== Trypanosoma cruzi TATA-binding protein interacting (TIP20) domain-containing protein (TCDM_03179) ==

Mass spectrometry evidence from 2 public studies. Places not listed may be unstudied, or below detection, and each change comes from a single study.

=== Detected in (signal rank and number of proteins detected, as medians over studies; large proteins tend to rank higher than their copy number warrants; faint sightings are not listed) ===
- cultured cells (Trypanosoma cruzi with Rattus norvegicus) — no. 1600 of 3100 (1 study)
- cultured cells — no. 1800 of 3400 (2 studies, 1200 to 2400)

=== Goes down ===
- Trypanosoma cruzi Sylvio X10 metacyclic trypomastigotes purified from culture vs Trypanosoma cruzi Sylvio X10 epimastigotes from axenic culture | metacyclic trypomastigotes vs epimastigotes | 1.6× (n=4)
- Trypanosoma cruzi Sylvio X10 amastigotes purified from infected H9-C2 cardiomyocyte cultures vs Trypanosoma cruzi Sylvio X10 epimastigotes from axenic culture | amastigotes vs epimastigotes | 1.7× (n=4)
- Trypanosoma cruzi Sylvio X10 cell culture-derived trypomastigotes from infected H9-C2 cardiomyocyte cultures vs Trypanosoma cruzi Sylvio X10 epimastigotes from axenic culture | cell-derived trypomastigotes vs epimastigotes | 1.9× (n=4)